## dhcB (3-oxoadipate CoA-transferase), Pseudomonas aeruginosa

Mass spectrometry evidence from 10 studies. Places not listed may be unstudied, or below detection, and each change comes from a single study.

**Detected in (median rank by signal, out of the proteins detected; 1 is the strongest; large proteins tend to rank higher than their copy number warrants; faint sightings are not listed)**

cultured cells: rank 440 of 2800 (9 studies, middle half 310 to 610)
cultured cells (Pseudomonas aeruginosa with Pseudomonas phage phiKZ): rank 1200 of 3000 (2 studies, 1000 to 1400)

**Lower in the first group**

Pseudomonas aeruginosa cultured in LB medium to early stationary phase; oxaborole-resistant mutant 5 vs wild type: 2-fold (n=4)
Pseudomonas aeruginosa cultured in LB medium to early stationary phase; oxaborole-resistant mutant 7 vs wild type: 2-fold (n=4)
Pseudomonas aeruginosa cultured in LB medium to early stationary phase; oxaborole-resistant mutant 11 vs wild type: 1.9-fold (n=4)